## EFEMP1 (EGF containing fibulin extracellular matrix protein 1) in Equus caballus

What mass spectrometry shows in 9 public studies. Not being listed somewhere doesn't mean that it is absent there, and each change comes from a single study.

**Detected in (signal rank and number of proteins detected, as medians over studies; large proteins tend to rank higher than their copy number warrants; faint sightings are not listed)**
synovial fluid; rank 55 of 670 (1 study)
common digital extensor tendon; rank 410 of 3800 (1 study)
dental pulp; rank 350 of 880 (1 study)
superficial digital flexor tendon; rank 960 of 4600 (1 study)
left atrium; rank 1100 of 3100 (3 studies, 310 to 1700)
deep digital flexor tendon; rank 1200 of 3900 (1 study)
right atrium; rank 1200 of 3900 (2 studies, 910 to 1500)
articular cartilage; rank 1200 of 3000 (1 study)
right ventricle; rank 1700 of 4600 (1 study)
left ventricle; rank 1800 of 3600 (2 studies, 1400 to 2200)

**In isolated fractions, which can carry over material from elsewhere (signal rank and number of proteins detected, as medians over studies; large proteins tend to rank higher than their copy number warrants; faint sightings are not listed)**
synovial fluid, depleted of abundant proteins; rank 52 of 280 (1 study)
blood plasma, depleted of abundant proteins; rank 250 of 930 (1 study)

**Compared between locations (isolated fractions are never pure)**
deep digital flexor tendon vs common digital extensor tendon [Equus caballus]: 3.4x lower (n=19)
superficial digital flexor tendon vs common digital extensor tendon [Equus caballus]: 2.5x lower (n=19)